**eda – 2-dehydro-3-deoxy-phosphogluconate aldolase, Cupriavidus necator [Q0K1X1]**

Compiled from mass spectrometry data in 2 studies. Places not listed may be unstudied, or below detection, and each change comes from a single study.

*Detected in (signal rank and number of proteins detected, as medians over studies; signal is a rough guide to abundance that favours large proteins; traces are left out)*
cultured cells | no. 270 of 4100 (1 study)

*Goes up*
Cupriavidus necator H16 strain 2071 autotrophic cultures; 5% CO2 vs 0.05% CO2: 4.8× (n=3)

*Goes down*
Cupriavidus necator H16 cells from substrate-limited chemostats; dilution rate 0.25 per h vs 0.05 per h, both formate-limited: 3.1× (n=4)